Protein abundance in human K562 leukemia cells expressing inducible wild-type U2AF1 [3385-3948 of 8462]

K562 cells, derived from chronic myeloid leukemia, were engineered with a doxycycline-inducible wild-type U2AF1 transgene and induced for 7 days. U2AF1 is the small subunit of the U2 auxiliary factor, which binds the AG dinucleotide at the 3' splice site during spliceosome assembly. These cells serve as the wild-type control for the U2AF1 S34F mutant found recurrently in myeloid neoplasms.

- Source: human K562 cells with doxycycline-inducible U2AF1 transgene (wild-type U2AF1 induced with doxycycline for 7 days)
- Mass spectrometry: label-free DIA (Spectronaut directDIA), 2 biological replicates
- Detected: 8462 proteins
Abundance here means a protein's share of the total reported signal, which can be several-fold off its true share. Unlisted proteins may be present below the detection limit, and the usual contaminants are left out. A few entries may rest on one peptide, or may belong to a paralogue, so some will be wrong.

gene	description	abundance (ppm)
ACSL4	Long-chain-fatty-acid--CoA ligase 4	43
PDK3	[Pyruvate dehydrogenase (acetyl-transferring)] kinase isozyme 3, mitochondrial	43
TES	Testin	43
CLPB	Mitochondrial disaggregase	43
NCOA5	Nuclear receptor coactivator 5	43
EIF4EBP2	Eukaryotic translation initiation factor 4E-binding protein 2	43
PIGBOS1	Protein PIGBOS1	43
MRPL28	Large ribosomal subunit protein bL28m	43
THTPA	Thiamine-triphosphatase	43
ORC1	Origin recognition complex subunit 1	43
LLPH	Protein LLP homolog	43
GPSM3	G-protein-signaling modulator 3	43
RCOR3	REST corepressor 3	43
HOOK3	Protein Hook homolog 3	43
ZNF346	Zinc finger protein 346	43
ATP6AP1	V-type proton ATPase subunit S1	43
MLH1	DNA mismatch repair protein Mlh1	43
GTF2B	Transcription initiation factor IIB	43
MNAT1	CDK-activating kinase assembly factor MAT1	43
SEPHS2	Selenide, water dikinase 2	43
NMRAL1	NmrA-like family domain-containing protein 1	43
RARS2	Probable arginine--tRNA ligase, mitochondrial	43
DNAJC1	DnaJ homolog subfamily C member 1	43
CD81	CD81 antigen	43
WDFY1	WD repeat and FYVE domain-containing protein 1	43
ERCC2	General transcription and DNA repair factor IIH helicase subunit XPD	43
PPM1H	Protein phosphatase 1H	43
PIR	Pirin	43
KYNU	Kynureninase	43
TSC22D4	TSC22 domain family protein 4	43
DPYSL2	Dihydropyrimidinase-related protein 2	42
MARK2	Serine/threonine-protein kinase MARK2	42
PTRH2	Peptidyl-tRNA hydrolase 2, mitochondrial	42
GTF2H2/GTF2H2C	General transcription factor IIH subunit 2	42
TAOK1	Serine/threonine-protein kinase TAO1	42
REPS1	RalBP1-associated Eps domain-containing protein 1	42
SEC24B	Protein transport protein Sec24B	42
CHML	Rab proteins geranylgeranyltransferase component A 2	42
ZBTB8OS	Protein archease	42
ARRB1	Beta-arrestin-1	42
BCKDHB	2-oxoisovalerate dehydrogenase subunit beta, mitochondrial	42
TAMM41	Phosphatidate cytidylyltransferase, mitochondrial	42
ADNP	Activity-dependent neuroprotector homeobox protein	42
PAIP2	Polyadenylate-binding protein-interacting protein 2	42
CDC42EP1	Cdc42 effector protein 1	42
REEP6	Receptor expression-enhancing protein 6	42
ATAD1	Outer mitochondrial transmembrane helix translocase	42
POLR3E	DNA-directed RNA polymerase III subunit RPC5	42
LPCAT3	Lysophospholipid acyltransferase 5	42
MTR	Methionine synthase	42
PPP1R13L	RelA-associated inhibitor	42
CTDSPL2	CTD small phosphatase-like protein 2	42
WDR48	WD repeat-containing protein 48	42
ACSS2	Acetyl-coenzyme A synthetase, cytoplasmic	42
CKAP2	Cytoskeleton-associated protein 2	42
URI1	Unconventional prefoldin RPB5 interactor 1	42
SLC25A20	Mitochondrial carnitine/acylcarnitine carrier protein	42
SLC19A1	Reduced folate transporter	42
ENDOG	Endonuclease G, mitochondrial	42
ELP4	Elongator complex protein 4	42
ADISSP	Adipose-secreted signaling protein	42
SPTLC2	Serine palmitoyltransferase 2	42
GTF3C3	General transcription factor 3C polypeptide 3	42
EGLN1	Egl nine homolog 1	42
PPP3R1	Calcineurin subunit B type 1	42
CCDC22	Coiled-coil domain-containing protein 22	42
ANKFY1	Rabankyrin-5	42
SNAPIN	SNARE-associated protein Snapin	42
AKR1C3	Aldo-keto reductase family 1 member C3	42
YIPF3	Protein YIPF3	42
CBL	E3 ubiquitin-protein ligase CBL	42
CRLF3	Cytokine receptor-like factor 3	42
C1orf52	UPF0690 protein C1orf52	42
DNAJB6	DnaJ homolog subfamily B member 6	42
CHURC1	Protein Churchill	42
ERI3	ERI1 exoribonuclease 3	42
BTAF1	TATA-binding protein-associated factor 172	41
CBX1	Chromobox protein homolog 1	41
BAG4	BAG family molecular chaperone regulator 4	41
ME1	NADP-dependent malic enzyme	41
CCDC71L	Coiled-coil domain-containing protein 71L	41
JUP	Junction plakoglobin	41
WDR11	WD repeat-containing protein 11	41
MED20	Mediator of RNA polymerase II transcription subunit 20	41
PLEKHF1	Pleckstrin homology domain-containing family F member 1	41
TMEM223	Transmembrane protein 223	41
MED14	Mediator of RNA polymerase II transcription subunit 14	41
METTL5	rRNA N(6)-adenosine-methyltransferase METTL5	41
ERGIC1	Endoplasmic reticulum-Golgi intermediate compartment protein 1	41
RPRD2	Regulation of nuclear pre-mRNA domain-containing protein 2	41
APOBEC3B	DNA dC->dU-editing enzyme APOBEC-3B	41
RWDD1	RWD domain-containing protein 1	41
RNF5	E3 ubiquitin-protein ligase RNF5	41
COA7	Cytochrome c oxidase assembly factor 7	41
ARID2	AT-rich interactive domain-containing protein 2	41
ENAH	Protein enabled homolog	41
NCDN	Neurochondrin	41
TIMM22	Mitochondrial import inner membrane translocase subunit Tim22	41
MTPAP	Poly(A) RNA polymerase, mitochondrial	41
ZNF706	Zinc finger protein 706	41
PSMB8	Proteasome subunit beta type-8	41
HIRA	Protein HIRA	41
DNAJB4	DnaJ homolog subfamily B member 4	41
NFATC2IP	NFATC2-interacting protein	41
FTSJ1	tRNA (cytidine(32)/guanosine(34)-2'-O)-methyltransferase	41
SACS	Sacsin	41
DDX51	ATP-dependent RNA helicase DDX51	41
AGO1	Protein argonaute-1	41
RIOX1	Ribosomal oxygenase 1	41
ADPGK	ADP-dependent glucokinase	41
PBRM1	Protein polybromo-1	41
STRN3	Striatin-3	41
PALM	Paralemmin-1	41
TMEM258	Dolichyl-diphosphooligosaccharide--protein glycosyltransferase subunit TMEM258	41
HARS2	Histidine--tRNA ligase, mitochondrial	41
RNASEH2B	Ribonuclease H2 subunit B	41
MIEN1	Migration and invasion enhancer 1	41
QPCTL	Glutaminyl-peptide cyclotransferase-like protein	41
PRIM1	DNA primase small subunit	41
ORC4	Origin recognition complex subunit 4	41
PCTP	Phosphatidylcholine transfer protein	41
STAT2	Signal transducer and activator of transcription 2	41
COL18A1	Collagen alpha-1(XVIII) chain	41
VWDE	von Willebrand factor D and EGF domain-containing protein	40
ALG8	Dolichyl pyrophosphate Glc1Man9GlcNAc2 alpha-1,3-glucosyltransferase	40
MT-ND6	NADH-ubiquinone oxidoreductase chain 6	40
PTTG1IP	Pituitary tumor-transforming gene 1 protein-interacting protein	40
KMT2C	Histone-lysine N-methyltransferase 2C	40
PEX10	Peroxisome biogenesis factor 10	40
HDHD2	Haloacid dehalogenase-like hydrolase domain-containing protein 2	40
KIAA1143	Uncharacterized protein KIAA1143	40
NUDT19	Acyl-coenzyme A diphosphatase NUDT19	40
THADA	tRNA (32-2'-O)-methyltransferase regulator THADA	40
OXSM	3-oxoacyl-[acyl-carrier-protein] synthase, mitochondrial	40
CNRIP1	CB1 cannabinoid receptor-interacting protein 1	40
SLC39A3	Zinc transporter ZIP3	40
EMC3	ER membrane protein complex subunit 3	40
RRP36	Ribosomal RNA processing protein 36 homolog	40
SHPRH	E3 ubiquitin-protein ligase SHPRH	40
PLS1	Plastin-1	40
GPX4	Phospholipid hydroperoxide glutathione peroxidase GPX4	40
SH3GL3	Endophilin-A3	40
TBPL1	TATA box-binding protein-like 1	40
INTS5	Integrator complex subunit 5	40
UBR1	E3 ubiquitin-protein ligase UBR1	40
LSR	Lipolysis-stimulated lipoprotein receptor	40
SSX2	Protein SSX2	40
RGS10	Regulator of G-protein signaling 10	40
TRIT1	tRNA dimethylallyltransferase	40
MRGBP	MRG/MORF4L-binding protein	40
KTI12	Protein KTI12 homolog	40
BLOC1S3	Biogenesis of lysosome-related organelles complex 1 subunit 3	40
PTDSS2	Phosphatidylserine synthase 2	40
GMFB	Glia maturation factor beta	40
PARP12	Protein mono-ADP-ribosyltransferase PARP12	40
RCOR1	REST corepressor 1	40
ARAF	Serine/threonine-protein kinase A-Raf	40
EXOC8	Exocyst complex component 8	40
ATAD2B	ATPase family AAA domain-containing protein 2B	40
MT-ND4	NADH-ubiquinone oxidoreductase chain 4	40
TMOD1	Tropomodulin-1	40
CCDC137	Coiled-coil domain-containing protein 137	40
ASS1	Argininosuccinate synthase	40
NSUN6	tRNA (cytosine(72)-C(5))-methyltransferase NSUN6	40
MRPL44	Large ribosomal subunit protein mL44	40
POLE	DNA polymerase epsilon catalytic subunit A	40
MYD88	Myeloid differentiation primary response protein MyD88	39
ABHD10	Palmitoyl-protein thioesterase ABHD10, mitochondrial	39
USP4	Ubiquitin carboxyl-terminal hydrolase 4	39
GTF2A1	Transcription initiation factor IIA subunit 1	39
COMMD9	COMM domain-containing protein 9	39
TRAPPC1	Trafficking protein particle complex subunit 1	39
UBE2A	Ubiquitin-conjugating enzyme E2 A	39
GTF2H4	General transcription factor IIH subunit 4	39
TMEM41B	Transmembrane protein 41B	39
ASB6	Ankyrin repeat and SOCS box protein 6	39
ABL2	Tyrosine-protein kinase ABL2	39
EHBP1L1	EH domain-binding protein 1-like protein 1	39
VPS33A	Vacuolar protein sorting-associated protein 33A	39
TRIM21	E3 ubiquitin-protein ligase TRIM21	39
UQCC2	Ubiquinol-cytochrome c reductase complex assembly factor 2	39
ZFAND6	AN1-type zinc finger protein 6	39
IDH3G	Isocitrate dehydrogenase [NAD] subunit gamma, mitochondrial	39
NDUFAF7	Protein arginine methyltransferase NDUFAF7, mitochondrial	39
SESN2	Sestrin-2	39
NUDT12	NAD-capped RNA hydrolase NUDT12	39
LANCL2	LanC-like protein 2	39
ATP6V0A2	V-type proton ATPase 116 kDa subunit a 2	39
LYRM4	LYR motif-containing protein 4	39
ZFC3H1	Zinc finger C3H1 domain-containing protein	39
ERLIN1	Erlin-1	39
P4HA2	Prolyl 4-hydroxylase subunit alpha-2	39
RENBP	N-acylglucosamine 2-epimerase	39
ZWILCH	Protein zwilch homolog	39
SMYD3	Histone-lysine N-methyltransferase SMYD3	39
WDCP	WD repeat and coiled-coil-containing protein	39
BBLN	Bublin coiled-coil protein	39
ABCB7	Iron-sulfur clusters transporter ABCB7, mitochondrial	39
RILP	Rab-interacting lysosomal protein	39
MAN1A1	Mannosyl-oligosaccharide 1,2-alpha-mannosidase IA	39
RPS6KA2	Ribosomal protein S6 kinase alpha-2	39
POFUT2	GDP-fucose protein O-fucosyltransferase 2	39
GOSR1	Golgi SNAP receptor complex member 1	39
TMEM30A	Cell cycle control protein 50A	39
MAGT1	Dolichyl-diphosphooligosaccharide--protein glycosyltransferase subunit MAGT1	39
GTPBP10	GTP-binding protein 10	39
NIP7	60S ribosome subunit biogenesis protein NIP7 homolog	39
GP1BB	Platelet glycoprotein Ib beta chain	39
ARL15	ADP-ribosylation factor-like protein 15	38
MLF2	Myeloid leukemia factor 2	38
MED30	Mediator of RNA polymerase II transcription subunit 30	38
ROCK1	Rho-associated protein kinase 1	38
MAPK8	Mitogen-activated protein kinase 8	38
RIMOC1	RAB7A-interacting MON1-CCZ1 complex subunit 1	38
AURKA	Aurora kinase A	38
CD36	Platelet glycoprotein 4	38
YJU2	Splicing factor YJU2	38
FAM91A1	Protein FAM91A1	38
VPS37B	Vacuolar protein sorting-associated protein 37B	38
HAX1	HCLS1-associated protein X-1	38
ZCCHC3	Zinc finger CCHC domain-containing protein 3	38
NUMBL	Numb-like protein	38
PUM2	Pumilio homolog 2	38
TOP3B	DNA topoisomerase 3-beta-1	38
MTMR2	Phosphatidylinositol-3,5-bisphosphate 3-phosphatase MTMR2	38
OVCA2	Esterase OVCA2	38
MED17	Mediator of RNA polymerase II transcription subunit 17	38
PIGT	GPI-anchor transamidase component PIGT	38
DAP	Death-associated protein 1	38
GIPC1	PDZ domain-containing protein GIPC1	38
FADS2	Acyl-CoA 6-desaturase	38
L2HGDH	L-2-hydroxyglutarate dehydrogenase, mitochondrial	38
PITPNA	Phosphatidylinositol transfer protein alpha isoform	38
XPO6	Exportin-6	38
SETD3	Actin-histidine N-methyltransferase	38
MIPEP	Mitochondrial intermediate peptidase	38
C19orf25	UPF0449 protein C19orf25	38
SSNA1	Microtubule nucleation factor SSNA1	38
RAD18	E3 ubiquitin-protein ligase RAD18	38
RSBN1	Lysine-specific demethylase 9	38
RTN2	Reticulon-2	38
MRPS26	Small ribosomal subunit protein mS26	38
DCUN1D1	DCN1-like protein 1	38
NHERF2	Na(+)/H(+) exchange regulatory cofactor NHE-RF2	38
INTS3	Integrator complex subunit 3	38
CEP290	Centrosomal protein of 290 kDa	38
NISCH	Nischarin	38
SDAD1	Protein SDA1 homolog	38
RRP7A	Ribosomal RNA-processing protein 7 homolog A	38
GINS1	DNA replication complex GINS protein PSF1	38
SLC38A5	Sodium-coupled neutral amino acid transporter 5	38
PGGT1B	Geranylgeranyl transferase type-1 subunit beta	38
GUF1	Translation factor GUF1, mitochondrial	38
MAP2K4	Dual specificity mitogen-activated protein kinase kinase 4	38
TWF1	Twinfilin-1	38
PRTFDC1	Phosphoribosyltransferase domain-containing protein 1	38
FAM8A1	Protein FAM8A1	38
APOOL	MICOS complex subunit MIC27	38
POLR2G	DNA-directed RNA polymerase II subunit RPB7	38
NCKIPSD	NCK-interacting protein with SH3 domain	38
GFER	FAD-linked sulfhydryl oxidase ALR	38
CDC42EP4	Cdc42 effector protein 4	38
GPATCH8	G patch domain-containing protein 8	38
CASP8	Caspase-8	38
C19orf53	Leydig cell tumor 10 kDa protein homolog	38
GTF2A2	Transcription initiation factor IIA subunit 2	38
NDUFV3	NADH dehydrogenase [ubiquinone] flavoprotein 3, mitochondrial	38
PRDM2	PR domain zinc finger protein 2	38
PATL1	Protein PAT1 homolog 1	38
CTDP1	RNA polymerase II subunit A C-terminal domain phosphatase	38
DHX36	ATP-dependent DNA/RNA helicase DHX36	37
TRIP4	Activating signal cointegrator 1	37
KIF20B	Kinesin-like protein KIF20B	37
KHDC4	KH homology domain-containing protein 4	37
NBEAL2	Neurobeachin-like protein 2	37
TUBB2B	Tubulin beta-2B chain	37
PCF11	Pre-mRNA cleavage complex 2 protein Pcf11	37
ABRAXAS1	BRCA1-A complex subunit Abraxas 1	37
PHAX	Phosphorylated adapter RNA export protein	37
ASNSD1	Asparagine synthetase domain-containing protein 1	37
TSC22D1	TSC22 domain family protein 1	37
SHCBP1	SHC SH2 domain-binding protein 1	37
GPATCH4	G patch domain-containing protein 4	37
ODR4	Protein odr-4 homolog	37
C15orf40	UPF0235 protein C15orf40	37
PRPSAP1	Phosphoribosyl pyrophosphate synthase-associated protein 1	37
FAM83G	Protein FAM83G	37
UTP25	U3 small nucleolar RNA-associated protein 25 homolog	37
DDX43	Probable ATP-dependent RNA helicase DDX43	37
SNIP1	Smad nuclear-interacting protein 1	37
YIPF5	Protein YIPF5	37
MTMR14	Phosphatidylinositol-3,5-bisphosphate 3-phosphatase MTMR14	37
ZMYM4	Zinc finger MYM-type protein 4	37
BABAM2	BRISC and BRCA1-A complex member 2	37
COQ8A	Atypical kinase COQ8A, mitochondrial	37
TOLLIP	Toll-interacting protein	37
CKAP4	Cytoskeleton-associated protein 4	37
VAMP2	Vesicle-associated membrane protein 2	37
SKA3	Spindle and kinetochore-associated protein 3	37
ARFIP1	Arfaptin-1	37
RRM2B	Ribonucleoside-diphosphate reductase subunit M2 B	37
POLR3C	DNA-directed RNA polymerase III subunit RPC3	37
MZT1	Mitotic-spindle organizing protein 1	37
ARHGAP19	Rho GTPase-activating protein 19	37
PBX2	Pre-B-cell leukemia transcription factor 2	37
EPN1	Epsin-1	37
SPDL1	Protein Spindly	37
MTHFR	Methylenetetrahydrofolate reductase (NADPH)	37
COMMD2	COMM domain-containing protein 2	37
TBC1D4	TBC1 domain family member 4	37
PARG	Poly(ADP-ribose) glycohydrolase	37
LIMA1	LIM domain and actin-binding protein 1	37
KDM5C	Lysine-specific demethylase 5C	37
AP1S2	AP-1 complex subunit sigma-2	37
MIOS	GATOR2 complex protein MIOS	37
SELENOF	Selenoprotein F	37
TERF2	Telomeric repeat-binding factor 2	37
STX6	Syntaxin-6	37
FAM20B	Glycosaminoglycan xylosylkinase	37
TRMT1L	tRNA (guanine(27)-N(2))-dimethyltransferase	37
PTGR3	Prostaglandin reductase 3	36
ADAM10	Disintegrin and metalloproteinase domain-containing protein 10	36
MPC1	Mitochondrial pyruvate carrier 1	36
SLBP	Histone RNA hairpin-binding protein	36
AKT1	RAC-alpha serine/threonine-protein kinase	36
MORF4L2	Mortality factor 4-like protein 2	36
GATB	Glutamyl-tRNA(Gln) amidotransferase subunit B, mitochondrial	36
PMVK	Phosphomevalonate kinase	36
NUMB	Protein numb homolog	36
RSRC2	Arginine/serine-rich coiled-coil protein 2	36
CPS1	Carbamoyl-phosphate synthase [ammonia], mitochondrial	36
ACSM4	Acyl-coenzyme A synthetase ACSM4, mitochondrial	36
CLPTM1L	Lipid scramblase CLPTM1L	36
FAR1	Fatty acyl-CoA reductase 1	36
ATF1	Cyclic AMP-dependent transcription factor ATF-1	36
H2AC21	Histone H2A type 2-B	36
DCAKD	Dephospho-CoA kinase domain-containing protein	36
CD58	Lymphocyte function-associated antigen 3	36
GAGE2B/GAGE2D	G antigen 2B/2C	36
PPIL3	Peptidyl-prolyl cis-trans isomerase-like 3	36
CHAMP1	Chromosome alignment-maintaining phosphoprotein 1	36
CSNK1D	Casein kinase I isoform delta	36
ECM1	Extracellular matrix protein 1	36
NOP9	Nucleolar protein 9	36
FBXW9	F-box/WD repeat-containing protein 9	36
ALKBH7	Alpha-ketoglutarate-dependent dioxygenase alkB homolog 7, mitochondrial	36
MMAB	Corrinoid adenosyltransferase MMAB	36
MYO1F	Unconventional myosin-If	36
TRAF6	TNF receptor-associated factor 6	36
CEP72	Centrosomal protein of 72 kDa	36
ASPH	Aspartyl/asparaginyl beta-hydroxylase	36
PSTPIP2	Proline-serine-threonine phosphatase-interacting protein 2	36
FKBP15	FK506-binding protein 15	36
DHRS3	Short-chain dehydrogenase/reductase 3	36
UTP23	rRNA-processing protein UTP23 homolog	36
CMSS1	Protein CMSS1	36
ARHGEF12	Rho guanine nucleotide exchange factor 12	36
TRIM27	Zinc finger protein RFP	36
PSEN1	Presenilin-1	36
RWDD4	RWD domain-containing protein 4	36
ATXN2	Ataxin-2	36
MARCHF5	E3 ubiquitin-protein ligase MARCHF5	36
GRPEL2	GrpE protein homolog 2, mitochondrial	36
VAC14	Protein VAC14 homolog	36
LAGE3	EKC/KEOPS complex subunit LAGE3	36
DPAGT1	UDP-N-acetylglucosamine--dolichyl-phosphate N-acetylglucosaminephosphotransferase	36
DYNLL2	Dynein light chain 2, cytoplasmic	36
DHX37	Probable ATP-dependent RNA helicase DHX37	36
HDAC3	Histone deacetylase 3	36
CD63	CD63 antigen	36
KIF15	Kinesin-like protein KIF15	36
GGPS1	Geranylgeranyl pyrophosphate synthase	36
RAF1	RAF proto-oncogene serine/threonine-protein kinase	36
PHF2	Lysine-specific demethylase PHF2	36
SMARCD3	SWI/SNF-related matrix-associated actin-dependent regulator of chromatin subfamily D member 3	36
DNAJC3	DnaJ homolog subfamily C member 3	36
RB1	Retinoblastoma-associated protein	36
DBR1	Lariat debranching enzyme	36
NAB2	NGFI-A-binding protein 2	35
BICD2	Protein bicaudal D homolog 2	35
ATG12	Ubiquitin-like protein ATG12	35
OSBPL6	Oxysterol-binding protein-related protein 6	35
AGO3	Protein argonaute-3	35
TMED4	Transmembrane emp24 domain-containing protein 4	35
OPLAH	5-oxoprolinase	35
DICER1	Endoribonuclease Dicer	35
COPS7B	COP9 signalosome complex subunit 7b	35
SPAG1	Sperm-associated antigen 1	35
TRMT61A	tRNA (adenine(58)-N(1))-methyltransferase catalytic subunit TRMT61A	35
NOA1	Nitric oxide-associated protein 1	35
GIT1	ARF GTPase-activating protein GIT1	35
RAD51B	DNA repair protein RAD51 homolog 2	35
RPP30	Ribonuclease P protein subunit p30	35
NUB1	NEDD8 ultimate buster 1	35
MEN1	Menin	35
KLHL41	Kelch-like protein 41	35
CDK12	Cyclin-dependent kinase 12	35
SPAST	Spastin	35
TRABD	TraB domain-containing protein	35
ATG13	Autophagy-related protein 13	35
VAV3	Guanine nucleotide exchange factor VAV3	35
MICAL3	[F-actin]-monooxygenase MICAL3	35
SLC30A6	Zinc transporter 6	35
HLTF	Helicase-like transcription factor	35
PLP2	Proteolipid protein 2	35
WASHC4	WASH complex subunit 4	35
ERBIN	Erbin	35
BRD2	Bromodomain-containing protein 2	35
SRFBP1	Serum response factor-binding protein 1	35
INTS8	Integrator complex subunit 8	35
WIPI2	WD repeat domain phosphoinositide-interacting protein 2	35
POLR2L	DNA-directed RNA polymerases I, II, and III subunit RPABC5	35
ZNF330	Zinc finger protein 330	35
PUS7L	Pseudouridylate synthase PUS7L	35
PCYOX1L	Prenylcysteine oxidase 1-like	35
VPS11	Vacuolar protein sorting-associated protein 11 homolog	35
DAGLB	Diacylglycerol lipase-beta	35
KNOP1	Lysine-rich nucleolar protein 1	35
WASL	Actin nucleation-promoting factor WASL	35
MINDY4	Probable ubiquitin carboxyl-terminal hydrolase MINDY-4	35
C4A/C4B	Complement C4-A	35
STAT6	Signal transducer and activator of transcription 6	35
UCHL1	Ubiquitin carboxyl-terminal hydrolase isozyme L1	35
COMTD1	Catechol O-methyltransferase domain-containing protein 1	35
UPF2	Regulator of nonsense transcripts 2	35
USE1	Vesicle transport protein USE1	35
TMEM11	Transmembrane protein 11, mitochondrial	35
SASS6	Spindle assembly abnormal protein 6 homolog	35
ERI1	3'-5' exoribonuclease 1	35
SLC7A6OS	Probable RNA polymerase II nuclear localization protein SLC7A6OS	35
BCKDHA	2-oxoisovalerate dehydrogenase subunit alpha, mitochondrial	35
COX19	Cytochrome c oxidase assembly protein COX19	35
TRIP11	Thyroid receptor-interacting protein 11	35
C1D	Nuclear nucleic acid-binding protein C1D	35
FN3K	Fructosamine-3-kinase	35
CD320	CD320 antigen	35
PIGS	GPI-anchor transamidase component PIGS	35
SKP2	S-phase kinase-associated protein 2	35
SFXN2	Sideroflexin-2	35
ELP5	Elongator complex protein 5	35
IRAG2	Inositol 1,4,5-triphosphate receptor associated 2	35
NAGA	Alpha-N-acetylgalactosaminidase	35
LIMD1	LIM domain-containing protein 1	35
FBXO30	F-box only protein 30	35
RBM7	RNA-binding protein 7	35
PIK3C3	Phosphatidylinositol 3-kinase catalytic subunit type 3	35
XPNPEP3	Xaa-Pro aminopeptidase 3	35
SIRT2	NAD-dependent protein deacetylase sirtuin-2	35
KLHL7	Kelch-like protein 7	35
FN1	Fibronectin	35
CCDC51	Mitochondrial potassium channel	35
MOB2	MOB kinase activator 2	35
TXN2	Thioredoxin, mitochondrial	35
POU2F1	POU domain, class 2, transcription factor 1	35
DNAJC21	DnaJ homolog subfamily C member 21	34
CBFA2T3	Protein CBFA2T3	34
NUDT4B	Diphosphoinositol polyphosphate phosphohydrolase NUDT4B	34
SIRT5	NAD-dependent protein deacylase sirtuin-5, mitochondrial	34
ZMAT2	Zinc finger matrin-type protein 2	34
HSP90AB3P	Putative heat shock protein HSP 90-beta-3	34
BPGM	Bisphosphoglycerate mutase	34
MRPL54	Large ribosomal subunit protein mL54	34
CCDC25	Coiled-coil domain-containing protein 25	34
MRPS12	Small ribosomal subunit protein uS12m	34
SCD	Stearoyl-CoA desaturase	34
NCK1	SH2/SH3 adapter protein NCK1	34
AMPD3	AMP deaminase 3	34
DHRS13	Dehydrogenase/reductase SDR family member 13	34
NADSYN1	Glutamine-dependent NAD(+) synthetase	34
FARS2	Phenylalanine--tRNA ligase, mitochondrial	34
RABAC1	Prenylated Rab acceptor protein 1	34
FBXO7	F-box only protein 7	34
SELENBP1	Methanethiol oxidase	34
WDR55	WD repeat-containing protein 55	34
MRPL27	Large ribosomal subunit protein bL27m	34
USP32	Ubiquitin carboxyl-terminal hydrolase 32	34
PIK3R4	Phosphoinositide 3-kinase regulatory subunit 4	34
ASCC1	Activating signal cointegrator 1 complex subunit 1	34
ARHGAP17	Rho GTPase-activating protein 17	34
NUDT2	Bis(5'-nucleosyl)-tetraphosphatase [asymmetrical]	34
CDK4	Cyclin-dependent kinase 4	34
RAB27B	Ras-related protein Rab-27B	34
SH3GLB1	Endophilin-B1	34
FADD	FAS-associated death domain protein	34
GON4L	GON-4-like protein	34
ARHGAP4	Rho GTPase-activating protein 4	34
RFESD	Rieske domain-containing protein	34
POLR3D	DNA-directed RNA polymerase III subunit RPC4	34
RPTOR	Regulatory-associated protein of mTOR	34
AURKC	Aurora kinase C	34
NOPCHAP1	NOP protein chaperone 1	34
MAPKAPK2	MAP kinase-activated protein kinase 2	34
AAR2	Protein AAR2 homolog	34
ZNF24	Zinc finger protein 24	34
KLC3	Kinesin light chain 3	34
TRMT6	tRNA (adenine(58)-N(1))-methyltransferase non-catalytic subunit TRM6	34
DGAT1	Diacylglycerol O-acyltransferase 1	34
SPTBN2	Spectrin beta chain, non-erythrocytic 2	34
FAM210A	Protein FAM210A	34
NME6	Nucleoside diphosphate kinase 6	34
PDCL	Phosducin-like protein	34
TONSL	Tonsoku-like protein	34
MRPS30	Large ribosomal subunit protein mL65	34
MECR	Enoyl-[acyl-carrier-protein] reductase, mitochondrial	34
ARHGAP35	Rho GTPase-activating protein 35	34
ZCCHC17	Zinc finger CCHC domain-containing protein 17	34
RMC1	Regulator of MON1-CCZ1 complex	34
CHLSN	Protein cholesin	34
RBM19	Probable RNA-binding protein 19	34
PRKCD	Protein kinase C delta type	34
GBA1	Lysosomal acid glucosylceramidase	34
PPP4R3A	Serine/threonine-protein phosphatase 4 regulatory subunit 3A	34
BRD3	Bromodomain-containing protein 3	34
ARFIP2	Arfaptin-2	34
SGTB	Small glutamine-rich tetratricopeptide repeat-containing protein beta	34
TMEM205	Transmembrane protein 205	34
STK38	Serine/threonine-protein kinase 38	34
COA1	Cytochrome c oxidase assembly factor 1 homolog	34
FBXO3	F-box only protein 3	34
MSTO1	Protein misato homolog 1	34
POLR2F	DNA-directed RNA polymerases I, II, and III subunit RPABC2	34
ORC5	Origin recognition complex subunit 5	34
SLC4A7	Sodium bicarbonate cotransporter 3	33
INTS7	Integrator complex subunit 7	33
INTS9	Integrator complex subunit 9	33
BABAM1	BRISC and BRCA1-A complex member 1	33
TRRAP	Transformation/transcription domain-associated protein	33
TTK	Dual specificity protein kinase TTK	33
MED16	Mediator of RNA polymerase II transcription subunit 16	33
DCTN6	Dynactin subunit 6	33
CDC20	Cell division cycle protein 20 homolog	33
BRCC3	Lys-63-specific deubiquitinase BRCC36	33
TBC1D10B	TBC1 domain family member 10B	33
ILVBL	2-hydroxyacyl-CoA lyase 2	33
BCL2L1	Bcl-2-like protein 1	33
SYF2	Pre-mRNA-splicing factor SYF2	33
PTGR2	Prostaglandin reductase 2	33
RNF14	E3 ubiquitin-protein ligase RNF14	33
WT1	Wilms tumor protein	33
ST7	Suppressor of tumorigenicity 7 protein	33
FASTKD1	FAST kinase domain-containing protein 1, mitochondrial	33
ALKBH6	Probable RNA/DNA demethylase ALKBH6	33
TTI2	TELO2-interacting protein 2	33
TRIM56	E3 ubiquitin-protein ligase TRIM56	33
ANKRD17	Ankyrin repeat domain-containing protein 17	33
TASOR	Protein TASOR	33
L3HYPDH	Trans-3-hydroxy-L-proline dehydratase	33
LENG8	Leukocyte receptor cluster member 8	33
MED24	Mediator of RNA polymerase II transcription subunit 24	33
MEAK7	MTOR-associated protein MEAK7	33
AGPAT2	1-acyl-sn-glycerol-3-phosphate acyltransferase beta	33
VPS45	Vacuolar protein sorting-associated protein 45	33
TRAPPC12	Trafficking protein particle complex subunit 12	33
TM9SF4	Transmembrane 9 superfamily member 4	33
COL23A1	Collagen alpha-1(XXIII) chain	33
SNRNP27	U4/U6.U5 small nuclear ribonucleoprotein 27 kDa protein	33
IVNS1ABP	Influenza virus NS1A-binding protein	33
LSM5	U6 snRNA-associated Sm-like protein LSm5	33
CHPT1	Cholinephosphotransferase 1	33
SIL1	Nucleotide exchange factor SIL1	33
PEX11B	Peroxisomal membrane protein 11B	33
GUSB	Beta-glucuronidase	33
PHKA2	Phosphorylase b kinase regulatory subunit alpha, liver isoform	33
STK25	Serine/threonine-protein kinase 25	33